RBL2 Retinoblastoma-like protein 2 in Homo sapiens

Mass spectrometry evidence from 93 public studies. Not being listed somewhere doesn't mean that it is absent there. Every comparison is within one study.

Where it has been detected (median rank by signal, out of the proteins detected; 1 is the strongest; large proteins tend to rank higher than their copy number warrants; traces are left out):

- cardiac organoids	#690 of 6600 (1 study)
- HMy2.C1R cells	#1800 of 7700 (1 study)
- peripheral blood mononuclear cells	#2600 of 5900 (1 study)
- KBM-7 cells	#3200 of 7500 (1 study)
- JJN-3 cells	#3500 of 8400 (1 study)
- hCMEC/D3 cells	#2200 of 3200 (1 study)
- mesenchymal stem cells	#3300 of 6800 (1 study)
- LNCaP cells	#3300 of 6300 (1 study)
- HaCaT cells (Homo sapiens with Human alphaherpesvirus 1)	#3500 of 6600 (1 study)
- OCI-Ly1 cells	#3800 of 7900 (1 study)
- MM.1S cells	#3900 of 8300 (1 study)
- luminal progenitor cells	#3400 of 5800 (1 study)
- naive T cells	#3400 of 5400 (1 study)
- iPSC-derived retinal pigment epithelium	#4000 of 7600 (1 study)
- HFFF-TERT fibroblasts (Homo sapiens with human cytomegalovirus)	#3600 of 5800 (1 study)
- MDA-MB-468 cells	#5000 of 11000 (1 study)
- Ewing sarcoma cells	#4200 of 7300 (1 study)
- NCI-H929 cells	#4600 of 8500 (1 study)
- EBC-1 cells	#4200 of 7100 (1 study)
- Jurkat cells	#4200 of 7100 (2 studies, 4000 to 4400)
- A549 cells (Homo sapiens with Influenza A virus)	#4700 of 8800 (2 studies, 4700 to 4800)
- memory T cells	#3700 of 5500 (1 study)
- CD34+ hematopoietic stem/progenitor cells	#4200 of 7000 (1 study)
- lung	#5100 of 9800 (2 studies, 4900 to 5200)
- A549 cells	#4600 of 8100 (2 studies, 4500 to 4800)
- MRC-5 cells	#4000 of 5900 (1 study)
- LNCaP AI cells	#4300 of 6700 (1 study)
- MRC-5 cells (Homo sapiens with Simian adenovirus Y25 with Severe acute respiratory syndrome coronavirus 2)	#4000 of 5900 (1 study)
- 22Rv1 cells	#4500 of 7300 (1 study)
- NB1 cells	#4300 of 6700 (1 study)
- BT-549 cells	#4600 of 7500 (1 study)
- ARPE-19 cells	#4800 of 8300 (1 study)
- A549 cells (Homo sapiens with Simian adenovirus Y25 with Severe acute respiratory syndrome coronavirus 2)	#4300 of 6400 (1 study)
- K562 cells	#4800 of 7700 (1 study)
- RC-K8 cells	#4900 of 7800 (1 study)
- GSC456 glioblastoma stem cells	#4600 of 7000 (1 study)
- LS180 cells	#5800 of 11000 (1 study)
- pancreatic neuroendocrine neoplasm	#4700 of 7000 (1 study)
- leukemic stem/progenitor cells	#5100 of 7800 (1 study)
- MDA-MB-231 cells	#5100 of 7900 (4 studies, 3100 to 6500)
- U937 cells	#4900 of 7300 (1 study)
- THP-1 macrophages	#4800 of 7100 (1 study)
- mobilized peripheral blood CD34+ cells	#5300 of 8300 (1 study)
- THP-1 macrophages (Homo sapiens with Vaccinia virus)	#5000 of 7200 (1 study)
- renal proximal tubular epithelial cells	#5100 of 7500 (1 study)
- urothelial cells	#5100 of 7500 (1 study)
- cultured cancer cells	#5500 of 8300 (1 study)
- HT-1080 cells	#5600 of 8900 (1 study)
- HEK293T cells	#5800 of 9100 (2 studies, 4900 to 6600)
- NALM-6 cells	#5500 of 8100 (1 study)
- HEK293 Flp-In cells	#5600 of 8400 (1 study)
- glioma stem cells	#5800 of 8500 (2 studies, 4900 to 6600)
- D283 Med cells	#6400 of 9600 (1 study)
- kidney tubular epithelial cells	#6400 of 9200 (1 study)
- Merkel cell carcinoma xenograft tumor (Homo sapiens with Mus musculus)	#7000 of 11000 (1 study)
- SK-MEL-28 cells	#7300 of 11000 (1 study)

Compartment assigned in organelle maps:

- nucleosol	HCC827 cells, MCF7 cells, NCI-H322 cells
- nucleus	NCI-H1568 cells, NCI-H1975 cells, NCI-H2009 cells

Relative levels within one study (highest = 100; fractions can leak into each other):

- HCC1569 cells 100, HCC70 cells 98, HCC1937 cells 83, LCC2 cells 79, down to HCC1954 cells 49
- HCC1419 cells 100, HCC38 cells 79, T47D cells 76, MCF7 cells 66, down to CAL-51 cells 37
- TALL-104 cells 100, MOLT-3 cells 88, P12-ICHIKAWA cells 81, CCRF-HSB-2 cells 79, down to TANOUE cells 32

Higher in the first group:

- human A431 epidermoid carcinoma cells; gefitinib (48 h) vs untreated, both with control siRNA: 1.5-fold (n=3)
- human neural stem cells differentiated in culture for 14 days vs human neural stem cells in culture; 14 days of differentiation (PBS) vs undifferentiated: quantified only in PBS (n=3)
- FACS-sorted erythroid cells from in vitro differentiation of human CD34+ hematopoietic stem and progenitor cells; orthochromatic stage vs polychromatophilic stage: 2.6-fold (n=4)
- human HCC827 lung adenocarcinoma cells; gefitinib-resistant HCC827/GR vs parental HCC827: quantified only in GR resistant (n=3)
- human HEK293T cells; MLN4924 (2 µM, 24 h) vs DMSO: 2.2-fold (n=3)
- human HT-1080 fibrosarcoma cells; RSL3 vs vehicle (DMSO): 1.4-fold (n=3)
- proliferative early-passage human IMR90 lung fibroblasts; DMAG-17 (3 days) vs untreated: 1.9-fold (n=3)
- proliferative early-passage human IMR90 lung fibroblasts; serum starvation (0.01% FBS, 1 day) vs complete medium: 1.9-fold (n=3)
- human hiPSC-derived Ngn2-induced neurons vs human hiPSCs; Ngn2-induced neurons (18 days) vs hiPSCs: 3-fold (n=2)
- H9 human embryonic stem cells differentiating into induced neurons by NGN2 induction; day 1 vs day 0 of neuronal differentiation: 1.3-fold (n=2)
- H9 human embryonic stem cells differentiating into induced neurons by NGN2 induction; day 2 vs day 0 of neuronal differentiation: 2-fold (n=2)
- H9 human embryonic stem cells differentiating into induced neurons by NGN2 induction; day 4 vs day 0 of neuronal differentiation: 4.3-fold (n=2)
- H9 human embryonic stem cells differentiating into induced neurons by NGN2 induction; day 6 vs day 0 of neuronal differentiation: 3.5-fold (n=2); this study has 3 more such comparisons
- human iPSC-derived cells carrying doxycycline-inducible NGN2, cultured feeder-free; day 7 of neuronal induction vs undifferentiated iPSCs: quantified only in Day 7 neurons (n=3)
- human iPSC-derived cells carrying doxycycline-inducible NGN2, cultured feeder-free; day 14 of neuronal induction vs undifferentiated iPSCs: quantified only in Day 14 neurons (n=3)
- immortalized human KM155C25 skeletal muscle satellite cells; differentiation day 1 (24 h) vs proliferating myoblasts (day -1): 1.4-fold (n=3)
- human MCF7 breast cancer cells; STARD7 shRNA knockdown vs control shRNA: 1.8-fold (n=3)
- human MCF7 breast cancer cells; tamoxifen-resistant (TAMR) vs parental, both serum-starved and unstimulated: 2-fold (n=3)
- human MCF7 breast cancer cells; tamoxifen-resistant (TAMR) cells with 4-hydroxytamoxifen vs parental cells in normal medium: quantified only in TAMR (n=3)
- human MDA-MB-231 breast cancer cells; palbociclib (7 days) vs DMSO, in serum-containing medium: 1.4-fold (n=2)
- human NB1 neuroblastoma cells; ALKAL2 with lorlatinib vs ALKAL2 alone, 24 h: 1.4-fold (n=2)
- human NCI-H1944 lung adenocarcinoma cells; IFN-γ (48 h) vs no IFN-γ, both with PTP4A1 siRNA: 1.5-fold (n=3)
- human ReNcell neural stem cells differentiated into neurons; day 3 vs day 0 of neuronal induction, 2D culture: 1.7-fold (n=2)
- human ReNcell neural stem cells differentiated into neurons; day 8 vs day 0 of neuronal induction, 2D culture: 1.5-fold (n=2)
- human ReNcell neural stem cells differentiated into neurons; day 18 vs day 0 of neuronal induction, 3D culture: 1.4-fold (n=2)
- human SH-SY5Y neuroblastoma cells; differentiation for 10 days vs undifferentiated, wild type: 1.7-fold (n=3)
- human SW1222 colorectal cancer cells; hypoxia vs normoxia, both at pH 6.4: 1.8-fold (n=3)
- human SW1222 colorectal cancer cells; acidic pH 6.4 vs pH 7.4, both in hypoxia: 2.1-fold (n=3)

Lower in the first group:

- primary B cells isolated from human peripheral blood and cultured; EBV infection (2 days) vs uninfected: 1.3-fold (n=3)
- primary B cells isolated from human peripheral blood and cultured; EBV infection (4 days) vs uninfected: 2.1-fold (n=3)
- primary B cells isolated from human peripheral blood and cultured; EBV infection (7 days) vs uninfected: 1.8-fold (n=3)
- primary B cells isolated from human peripheral blood and cultured; EBV infection (14 days) vs uninfected: 1.6-fold (n=3)
- primary B cells isolated from human peripheral blood and cultured; EBV infection (28 days) vs uninfected: 1.8-fold (n=3)
- FACS-sorted erythroid cells from in vitro differentiation of human CD34+ hematopoietic stem and progenitor cells; polychromatophilic stage vs late basophilic stage: 2.9-fold (n=4)
- human HCT116 cells with auxin-inducible degron-tagged UPF1; auxin-induced UPF1 depletion (24 h) vs DMSO: 1.5-fold (n=4)
- human induced pluripotent stem cells 201B7 vs human dermal fibroblasts HDF1388 in culture; iPSC 201B7 vs parental dermal fibroblasts: quantified only in Fibroblasts (n=3)
- human PaTu-8988T pancreatic cancer cells; 5 uM brequinar (24 h) vs DMSO: 1.4-fold (n=3)
- human PSN1 pancreatic cancer cells; JNJ-64619178 plus indisulam (96 h) vs DMSO: 1.7-fold (n=8)
- in vitro differentiated human SGBS adipocytes; 10 µM TBBPA vs DMSO (8 days): 1.5-fold (n=4)
- human U251 glioblastoma cells under continuous temozolomide treatment; temozolomide for 3 days vs untreated: 2.2-fold (n=5)
- human U251 glioblastoma cells under continuous temozolomide treatment; temozolomide for 6 days vs untreated: 2.9-fold (n=5)
- tissue-engineered human veins; reconditioning with whole blood vs decellularized: 1.6-fold (n=15)

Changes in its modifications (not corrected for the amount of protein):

- S1059 phosphorylation (Q08999): human NCI-H358 lung cancer cells; MRTX1257 (24 h) vs DMSO: 1.3-fold lower (n=4)
- S1059 phosphorylation (Q08999): human OVCAR5 ovarian cancer cells; cisplatin for 24 h vs untreated, V5 control cells: quantified only in V5 untreated (n=4)
- S1068 phosphorylation (Q08999): human NCI-H358 lung cancer cells; MRTX1257 (72 h) vs DMSO: 1.3-fold higher (n=4)
- S1068 phosphorylation (Q08999): human skin-derived mast cells cultured from skin; SCF (8 min) vs untreated: 1.9-fold higher (n=3)
- S1068 phosphorylation (Q08999): human skin-derived mast cells cultured from skin; SCF (30 min) vs untreated: 2.1-fold higher (n=3)
- S1068 phosphorylation (Q08999): human skin-derived mast cells cultured from foreskin tissue; SCF (8 min) vs untreated: 1.9-fold higher (n=3)
- S1068 phosphorylation (Q08999): human skin-derived mast cells cultured from foreskin tissue; SCF (30 min) vs untreated: 2.1-fold higher (n=3)
- S1080 phosphorylation (Q08999): human BL-2 Burkitt lymphoma cells; 30 min anti-IgM stimulation vs unstimulated, both with DMSO solvent: 1.3-fold lower (n=2)
- S1080 phosphorylation (Q08999): human NCI-H358 lung cancer cells; MRTX1257 (24 h) vs DMSO: 2.2-fold lower (n=4)
- S1080 phosphorylation (Q08999): human NCI-H358 lung cancer cells; MRTX1257 (72 h) vs DMSO: 1.8-fold higher (n=4)
- S1080 phosphorylation (Q08999): human MIA PaCa-2 pancreatic cancer cells; MRTX1257 (24 h) vs DMSO: 2.8-fold lower (n=4)
- S1080 phosphorylation (Q08999): human PANC-1 pancreatic carcinoma cells; vvDD-IL2 vaccinia virus infection vs mock: 1.4-fold lower (n=4)
- S1110 phosphorylation (Q08999): human BT-474 cells; 10% serum (10 min) vs untreated: 32-fold higher (n=4)
- S1112 phosphorylation (Q08999): human BL-2 Burkitt lymphoma cells; 30 min anti-IgM stimulation vs unstimulated, both with DMSO solvent: 1.5-fold lower (n=2)
- S1112 phosphorylation (Q08999): human NCI-H358 lung cancer cells; MRTX1257 (24 h) vs DMSO: 1.3-fold higher (n=4)
- S1112 phosphorylation (Q08999): human pancreatic ductal adenocarcinoma cells; copanlisib plus subasumstat (24 h) vs vehicle control (24 h): 2.4-fold higher (n=3)
- S1112 phosphorylation (Q08999): human RPE-1 retinal pigment epithelial cells; DYRK1A(WT)-SFB overexpression vs parental: 1.5-fold lower (n=4)
- S1112 phosphorylation (Q08999): human RPE-1 retinal pigment epithelial cells; kinase-dead DYRK1A(K188R)-SFB vs wild-type DYRK1A-SFB overexpression: 1.4-fold higher (n=4)
- S1112 phosphorylation (Q08999): human pluripotent stem cells differentiating into cerebral organoids; 4 days vs 0 min of differentiation: 1.5-fold higher (n=4)
- S1112 phosphorylation (Q08999): human pluripotent stem cells differentiating into cerebral organoids; 8 days vs 0 min of differentiation: 2.3-fold higher (n=4)
- S400 phosphorylation (Q08999): human NCI-H358 lung cancer cells; MRTX1257 (24 h) vs DMSO: 2.9-fold lower (n=4)
- S400 phosphorylation (Q08999): human NCI-H358 lung cancer cells; MRTX1257 (72 h) vs DMSO: 1.6-fold higher (n=4)
- S413 phosphorylation (Q08999): human OVCAR5 ovarian cancer cells; cisplatin for 24 h vs untreated, V5 control cells: 3.8-fold higher (n=4)
- S413 phosphorylation (Q08999): human OVCAR5 ovarian cancer cells; cisplatin for 24 h vs untreated, V5-CT45 cells: 6.4-fold higher (n=4)
- S639 phosphorylation (Q08999): human DLD-1 cells; 10% serum (10 min) vs untreated: 1.7-fold lower (n=4)
- S639 phosphorylation (Q08999): human MIA PaCa-2 pancreatic cancer cells; MRTX1257 (24 h) vs DMSO: 1.6-fold higher (n=4)
- S639 phosphorylation (Q08999): human pancreatic islets from an organ donor; GLP-1 (100 nM) vs buffer with 10 mM glucose: 1.9-fold lower (n=4)
- S662 phosphorylation (Q08999): human NCI-H358 lung cancer cells; MRTX1257 (72 h) vs DMSO: 1.4-fold higher (n=4)
- S662 phosphorylation (Q08999): human MIA PaCa-2 pancreatic cancer cells; MRTX1257 (24 h) vs DMSO: 1.4-fold lower (n=4)
- S662 phosphorylation (Q08999): human RPE1 epithelial cells; DYRK1B-SFB overexpression (doxycycline, 36 h) vs DYRK1B control line: 1.6-fold lower (n=2)
- S662 phosphorylation (Q08999): human SW-480 colorectal adenocarcinoma cells; LB-100 (4 µM, 12 h) vs untreated: 1.5-fold lower (n=4)
- S662 phosphorylation (Q08999): human T24 bladder cancer cells; hypoxia and glucose deprivation vs normoxia and glucose-replete: 2.4-fold lower (n=3)
- S672 phosphorylation (Q08999): human NCI-H358 lung cancer cells; MRTX1257 (24 h) vs DMSO: 1.7-fold lower (n=4)
- S672 phosphorylation (Q08999): human NCI-H358 lung cancer cells; MRTX1257 (72 h) vs DMSO: 2-fold higher (n=4)
- S672 phosphorylation (Q08999): human MIA PaCa-2 pancreatic cancer cells; MRTX1257 (24 h) vs DMSO: 1.4-fold lower (n=4)
- S672 phosphorylation (Q08999): human RPE1 epithelial cells; DYRK1B-SFB overexpression (doxycycline, 36 h) vs DYRK1B control line: 1.8-fold lower (n=2)
- S962 phosphorylation (Q08999): human SU-DHL-4 cells; additional 10% serum (10 min) vs untreated: 2-fold higher (n=4)
- S965 phosphorylation (Q08999): human SU-DHL-4 cells; additional 10% serum (10 min) vs untreated: 56-fold lower (n=4)
- S982 phosphorylation (Q08999): human cardiac myocytes (HCM) in culture; 10% serum (10 min) vs untreated: 2.3-fold lower (n=4)
- S982 phosphorylation (Q08999): human OVCAR5 ovarian cancer cells; cisplatin for 24 h vs untreated, V5-CT45 cells: 3.6-fold higher (n=4)
- T1097 phosphorylation (Q08999): human NCI-H358 lung cancer cells; MRTX1257 (24 h) vs DMSO: 1.8-fold lower (n=4)
- T401 phosphorylation (Q08999): human NCI-H358 lung cancer cells; MRTX1257 (72 h) vs DMSO: 1.9-fold higher (n=4)
- T417 phosphorylation (Q08999): human DLD-1 cells; 10% serum (10 min) vs untreated: 1.6-fold lower (n=4)
- T417 phosphorylation (Q08999): human OVCAR5 ovarian cancer cells; cisplatin for 24 h vs untreated, V5 control cells: 5.2-fold higher (n=4)
- T417 phosphorylation (Q08999): human OVCAR5 ovarian cancer cells; cisplatin for 24 h vs untreated, V5-CT45 cells: 6.9-fold higher (n=4)
- T642 phosphorylation (Q08999): human DLD-1 cells; 10% serum (10 min) vs untreated: 1.7-fold lower (n=4)
- T642 phosphorylation (Q08999): human RPE-1 retinal pigment epithelial cells; DYRK1A(WT)-SFB overexpression vs parental: 1.9-fold lower (n=4)
- T642 phosphorylation (Q08999): human SW837 colorectal cancer cells; MRTX1257 (24 h) vs DMSO: 1.3-fold higher (n=4)
- T642 phosphorylation (Q08999): human SW837 colorectal cancer cells; MRTX1257 (72 h) vs DMSO: 1.5-fold higher (n=4)
- T661 phosphorylation (Q08999): human NCI-H358 lung cancer cells; MRTX1257 (72 h) vs DMSO: 1.7-fold higher (n=4)
- T694 phosphorylation (Q08999): human cardiac myocytes (HCM) in culture; 10% serum (10 min) vs untreated: 3.2-fold higher (n=4)
- T694 phosphorylation (Q08999): human OVCAR5 ovarian cancer cells; cisplatin for 24 h vs untreated, V5 control cells: 1.9-fold higher (n=4)
- T986 phosphorylation (Q08999): human cardiac myocytes (HCM) in culture; 10% serum (10 min) vs untreated: 1.7-fold lower (n=4)
- T986 phosphorylation (Q08999): FACS-sorted erythroid cells from in vitro differentiation of human CD34+ hematopoietic stem and progenitor cells; orthochromatic stage vs polychromatophilic stage: 2.6-fold higher (n=4)
- T986 phosphorylation (Q08999): human OVCAR5 ovarian cancer cells; cisplatin for 24 h vs untreated, V5-CT45 cells: 3.6-fold higher (n=4)
- T986 phosphorylation (Q08999): human RPE-1 retinal pigment epithelial cells; DYRK1A(WT)-SFB overexpression vs parental: 1.6-fold higher (n=4)
- T986 phosphorylation (Q08999): human RPE-1 retinal pigment epithelial cells; kinase-dead DYRK1A(K188R)-SFB vs wild-type DYRK1A-SFB overexpression: 2.4-fold lower (n=4)